# Sus scrofa AP2B1, AP complex subunit beta [A0A480V5W1]

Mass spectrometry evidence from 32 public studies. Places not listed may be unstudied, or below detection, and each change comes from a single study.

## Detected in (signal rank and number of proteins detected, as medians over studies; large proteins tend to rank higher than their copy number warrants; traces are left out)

  caudate nucleus: #90 of 5100 (1 study)
  cerebral cortex: #100 of 4600 (1 study)
  pituitary gland: #160 of 6400 (1 study)
  anterior pituitary cells: #190 of 6400 (1 study)
  glomerulus: #170 of 1400 (1 study)
  lung upper lobe: #250 of 2900 (1 study)
  lung lower lobe: #270 of 3200 (1 study)
  kidney: #300 of 3300 (1 study)
  lung: #260 of 2400 (1 study)
  pancreatic ductal organoids: #500 of 8300 (1 study)
  small intestine submucosa: #230 of 1300 (1 study)
  granulosa cells: #450 of 3700 (2 studies, 360 to 530)
  vocal fold: #310 of 1600 (1 study)
  airway leukocytes: #400 of 2400 (1 study)
  stomach pylorus: #460 of 3000 (1 study)
  proximal colon: #510 of 3500 (1 study)
  lung: #590 of 4600 (1 study)
  left atrium: #720 of 5200 (1 study)
  jejunum: #590 of 3500 (1 study)
  stomach fundus: #490 of 2400 (1 study)
  ileum: #600 of 3300 (1 study)
  right atrium: #820 of 5200 (1 study)
  right ventricle: #850 of 5000 (1 study)
  left ventricle: #910 of 5000 (1 study)
  liver: #820 of 3700 (2 studies, 720 to 920)
  peripheral blood mononuclear cells: #720 of 2800 (1 study)
  IPEC-J2 cells: #620 of 2000 (1 study)
  distal colon: #790 of 3200 (1 study)
  endometrium: #1000 of 5100 (1 study)
  duodenum: #850 of 3500 (1 study)
  artery: #680 of 2100 (1 study)
  cecum: #920 of 3500 (1 study)
  jejunum (Sus scrofa domesticus with Porcine epidemic diarrhea virus): #560 of 1300 (1 study)
  pancreas: #1300 of 6500 (2 studies, 790 to 1900)
  jejunum: #700 of 1300 (1 study)
  heart left ventricle: #970 of 2400 (2 studies, 650 to 1300)
  IPEC-J2 cells (Sus scrofa with Salmonella enterica): #930 of 2100 (1 study)
  fermented sausage (Sus scrofa with Lactococcus lactis): #950 of 1900 (1 study)
  longissimus dorsi muscle: #1600 of 5100 (1 study)
  breast: #1100 of 2200 (1 study)
  heart: #870 of 1400 (1 study)
  heart: #1200 of 2400 (1 study)
  skeletal muscle: #1600 of 3000 (1 study)

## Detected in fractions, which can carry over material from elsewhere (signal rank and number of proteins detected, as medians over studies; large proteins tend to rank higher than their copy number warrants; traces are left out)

  liver, microsomes: #270 of 1600 (1 study)
  liver, microsomes: #380 of 1800 (1 study)
  artery, decellularized extracellular matrix: #500 of 2400 (1 study)